**Casp8 (Caspase-8), Cricetulus griseus [B2CMK5]**

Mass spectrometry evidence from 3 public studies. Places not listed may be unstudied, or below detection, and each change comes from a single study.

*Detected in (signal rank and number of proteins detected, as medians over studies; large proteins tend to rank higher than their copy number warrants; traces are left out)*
• CHO cells [#650 of 1100 (1 study)]
• CHO-K1 cells [#1800 of 5000 (2 studies, 1500 to 2200)]
• CHO-K1GS cells [#3100 of 4700 (1 study)]